putative preprotein translocase Sec61 (TGGT1_269980), Toxoplasma gondii

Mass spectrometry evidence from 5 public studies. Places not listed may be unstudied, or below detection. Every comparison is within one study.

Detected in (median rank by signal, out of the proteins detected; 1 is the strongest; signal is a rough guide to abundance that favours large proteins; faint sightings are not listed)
  tachyzoites	rank 330 of 4400 (3 studies, 270 to 400)
  cultured cells	rank 540 of 2600 (1 study)

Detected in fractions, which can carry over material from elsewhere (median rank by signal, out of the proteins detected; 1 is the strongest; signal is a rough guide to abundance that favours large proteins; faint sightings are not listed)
  tachyzoites, cytoskeleton	rank 110 of 980 (1 study)